Neurospora crassa arp2 – Actin-6

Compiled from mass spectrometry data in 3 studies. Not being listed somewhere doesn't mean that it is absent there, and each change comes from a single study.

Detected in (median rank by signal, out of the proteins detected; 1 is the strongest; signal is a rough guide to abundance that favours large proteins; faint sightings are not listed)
conidia [no. 610 of 3600 (1 study)]
mycelium [no. 680 of 3600 (1 study)]
cultured cells [no. 690 of 3200 (2 studies, 500 to 880)]